**Effect of dietary alkylglycerols on ventricular lipids in non-transgenic male mice**

Non-transgenic male mice received either standard chow or chow with 1.5% alkylglycerols from 10 to 26 weeks of age, and their heart ventricles were analysed by targeted lipidomics. Alkylglycerols are ether-linked lipids that the body can use to make plasmalogens and other ether phospholipids, bypassing the peroxisomal steps that normally form the ether bond.

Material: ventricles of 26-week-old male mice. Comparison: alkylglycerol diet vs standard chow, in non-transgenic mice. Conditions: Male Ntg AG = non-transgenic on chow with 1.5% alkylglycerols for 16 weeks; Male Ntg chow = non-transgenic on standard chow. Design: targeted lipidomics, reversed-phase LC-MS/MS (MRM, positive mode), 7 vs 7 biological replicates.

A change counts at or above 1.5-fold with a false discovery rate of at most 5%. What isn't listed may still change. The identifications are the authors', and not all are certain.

Of 510 compounds compared, 91 were higher and 42 lower in “Male Ntg AG” than in “Male Ntg chow”.

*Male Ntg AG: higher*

| metabolite | factor | replicates agreeing |
| --- | --- | --- |
| PE O-16:0/18:2 | 45× | 7/7 |
| TG O-54:4 | 32× | 7/7 |
| TG O-54:2 | 29× | 7/7 |
| PE O-16:0/20:3 | 26× | 7/7 |
| TG O-50:2 | 25× | 7/7 |
| TG O-52:1 | 24× | 7/7 |
| PC O-34:2 | 23× | 7/7 |
| TG O-54:3 | 21× | 7/7 |
| LPC O-18:0 | 18× | 7/7 |
| PC O-18:0/18:2 | 17× | 7/7 |
| PC O-16:0/20:3 | 17× | 7/7 |
| TG O-52:2 | 16× | 7/7 |
| TG O-50:1 | 16× | 7/7 |
| PC O-32:1 | 15× | 7/7 |
| SM 37:2;O2 | 15× | 7/7 |
| PC O-16:0/16:0 | 14× | 7/7 |
| PC O-18:1/18:2 | 13× | 7/7 |
| PE O-18:1/18:2 | 13× | 7/7 |
| PC O-18:0/20:4 | 11× | 7/7 |
| PE O-18:0/20:4 | 11× | 7/7 |
| PE P-16:0/18:3 | 10× | 7/7 |
| PE O-16:0/20:4 | 9.6× | 7/7 |
| PC O-32:2 | 9.5× | 7/7 |
| PC O-18:1/18:1 | 9.5× | 7/7 |
| PE O-34:1 | 9.3× | 7/7 |
| PE O-16:0/22:4 | 8.8× | 7/7 |
| PC O-40:5 | 8.4× | 7/7 |
| LPC O-18:1 | 7.7× | 7/7 |
| LPC O-16:0 | 7.3× | 7/7 |
| PC O-34:1 | 7.3× | 7/7 |
| TG O-52:0 | 7.1× | 7/7 |
| PC O-16:0/20:4 | 6.6× | 7/7 |
| SM 16:1;O2/19:0 | 6.4× | 7/7 |
| PE O-18:0/22:6 | 6.3× | 7/7 |
| PC O-18:0/18:1 | 6.3× | 7/7 |
| PC P-18:0/22:5 | 6.2× | 7/7 |
| PC O-18:0/22:6 | 5.6× | 7/7 |
| PC O-34:4 | 4.7× | 7/7 |
| PE O-16:0/22:6 | 4.6× | 7/7 |
| PE O-36:5 | 3.8× | 7/7 |
| PC O-36:5 | 3.6× | 7/7 |
| PE P-18:0/18:3 | 3.5× | 7/7 |
| PE O-38:5 | 3.5× | 7/7 |
| PE O-18:0/22:5 | 3.3× | 7/7 |
| PC O-38:5 | 3.1× | 7/7 |
| PE P-16:0/18:2 | 3× | 7/7 |
| PC O-40:7 | 3× | 7/7 |
| PC P-18:0/20:4 | 3× | 7/7 |
| PC O-16:0/22:6 | 2.9× | 7/7 |
| LPC O-20:0 | 2.8× | 7/7 |
| PE P-18:0/18:2 | 2.5× | 7/7 |
| SM 18:2;O2/17:0 | 2.5× | 7/7 |
| PI 18:0_18:1 | 2.5× | 7/7 |
| HexCer 18:1;O2/24:0 | 2.4× | 6/7 |
| PC O-16:0/18:0 | 2.4× | 7/7 |
| PE O-18:1/22:6 | 2.4× | 7/7 |
| PI 17:0_18:1 | 2.3× | 7/7 |
| PC P-18:0/18:2 | 2.2× | 7/7 |
| Cer 18:0;O/22:0 | 2.2× | 6/7 |
| PC P-16:0/20:4 | 2.2× | 7/7 |
| PC P-36:3 | 2.2× | 7/7 |
| PE P-18:0/20:4 | 2.2× | 7/7 |
| PC O-42:6 | 2.2× | 7/7 |
| PC P-38:5 | 2.1× | 7/7 |
| GM3 18:1;O2/16:0 | 2× | 7/7 |
| PE P-16:0/18:1 | 2× | 7/7 |
| PE P-18:0/22:6 | 2× | 7/7 |
| LPC P-18:0 | 1.9× | 7/7 |
| CE 22:4 | 1.9× | 6/7 |
| PG 36:1 | 1.9× | 7/7 |
| PC O-42:5 | 1.9× | 7/7 |
| PC 14:0_16:0 | 1.9× | 7/7 |
| PC P-16:0/16:1 | 1.8× | 7/7 |
| LPC O-22:0 | 1.8× | 6/7 |
| PE P-16:0/20:4 | 1.7× | 7/7 |
| PE P-18:1/20:4 | 1.7× | 7/7 |
| Cer 18:0;O2/24:0 | 1.7× | 6/7 |
| PC P-18:1/18:1 | 1.7× | 7/7 |
| PC 14:0_20:4 | 1.7× | 7/7 |
| Cer 18:1;O2/16:0 | 1.7× | 7/7 |
| SM 18:0;O2/16:0 | 1.7× | 6/7 |
| PE P-16:0/22:6 | 1.7× | 7/7 |
| HexCer 18:1;O2/18:0 | 1.7× | 6/7 |
| PC 17:0_18:1 | 1.6× | 7/7 |
| Cer 18:1;O2/24:0 | 1.6× | 7/7 |
| PC P-16:0/18:2 | 1.6× | 7/7 |
| PG 36:2 | 1.6× | 7/7 |
| SM 18:1;O2/16:0 | 1.6× | 7/7 |
| Cer 18:0;O2/16:0 | 1.5× | 6/7 |
| PC 15-MHDA_18:1 | 1.5× | 7/7 |
| PC P-16:0/18:1 | 1.5× | 7/7 |

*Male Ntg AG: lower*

| compound | factor | replicates agreeing |
| --- | --- | --- |
| DG 18:2_18:2 | 2.9× | 7/7 |
| TG 54:4 | 2.8× | 7/7 |
| PE P-20:0/20:4 | 2.7× | 7/7 |
| DG 18:1_18:2 | 2.7× | 7/7 |
| DG 18:1_18:3 | 2.6× | 7/7 |
| TG 54:5 | 2.5× | 7/7 |
| LPC 22:1 | 2.5× | 7/7 |
| PE P-20:0/18:1 | 2.5× | 7/7 |
| PE P-20:0/18:2 | 2.4× | 7/7 |
| TG 54:3 | 2.4× | 7/7 |
| PC 42:2 | 2.4× | 7/7 |
| DG 18:1_18:1 | 2.3× | 7/7 |
| PE P-20:0/22:6 | 2.2× | 7/7 |
| PC 42:3 | 2.1× | 6/7 |
| CE 22:6;O | 2.1× | 6/7 |
| TG 52:4 | 2.1× | 6/7 |
| TG 52:3 | 2× | 6/7 |
| LPC 20:0 | 2× | 7/7 |
| PC 42:5 | 2× | 7/7 |
| TG 54:2 | 1.9× | 6/7 |
| PC 42:7 | 1.9× | 7/7 |
| TG 54:6 | 1.9× | 6/7 |
| PE 16:0_20:5 | 1.9× | 7/7 |
| TG 54:1 | 1.8× | 7/7 |
| SM 18:2;O2/20:0 | 1.8× | 7/7 |
| LPC 22:5 | 1.8× | 7/7 |
| PE 20:0_20:4 | 1.8× | 7/7 |
| TG 52:2 | 1.7× | 6/7 |
| PE P-20:1/20:4 | 1.7× | 7/7 |
| LPC 20:1 | 1.7× | 7/7 |
| PE P-20:1/22:6 | 1.7× | 7/7 |
| PS 38:5 | 1.7× | 7/7 |
| TG 58:9 | 1.6× | 6/7 |
| PC 42:6 | 1.6× | 7/7 |
| Cer 18:2;O2/22:0 | 1.6× | 7/7 |
| TG 56:6 | 1.6× | 6/7 |
| TG 58:8 | 1.6× | 6/7 |
| FA 18:1 | 1.6× | 7/7 |
| PE 16:0_16:0 | 1.6× | 7/7 |
| PI 18:1_18:2 | 1.6× | 7/7 |
| DG 16:0_18:1 | 1.5× | 7/7 |
| TG 53:2 | 1.5× | 6/7 |

Ether lipids with 16:0, 18:0 or 18:1 alkyl chains account for almost all of the strongest increases, for example PE O-16:0/18:2 and PC O-18:0/18:2, alongside alkyl triglycerides such as TG O-54:4. These chains match the fatty alcohols carried by dietary alkylglycerols. Diacylglycerols and triglycerides with linoleate or oleate, plasmalogens with a 20:0 ether chain, and several very-long-chain phosphatidylcholines are lower.